## BP3651 – Membrane protein, Bordetella pertussis

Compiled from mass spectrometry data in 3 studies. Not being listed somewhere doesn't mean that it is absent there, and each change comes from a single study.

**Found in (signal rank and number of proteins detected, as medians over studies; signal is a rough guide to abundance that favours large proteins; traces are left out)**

cultured cells — no. 1200 of 1900 (2 studies, 1000 to 1300)

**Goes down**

hfq deletion vs wild type, both in iron-replete medium [Bordetella pertussis Tohama I cultured in Steiner-Scholte medium]: 2-fold (n=4)
iron-depleted vs iron-replete medium, wild type [Bordetella pertussis Tohama I cultured in Steiner-Scholte medium]: quantified only in WT iron-replete (n=4)
iron-depleted vs iron-replete medium, hfq mutant [Bordetella pertussis Tohama I cultured in Steiner-Scholte medium]: quantified only in hfq mutant iron-replete (n=4)
50 mM MgSO4 modulating conditions vs non-modulating conditions, in wild type [Bordetella pertussis Tohama I cells grown in Stainer-Scholte medium]: 1.8-fold (n=5)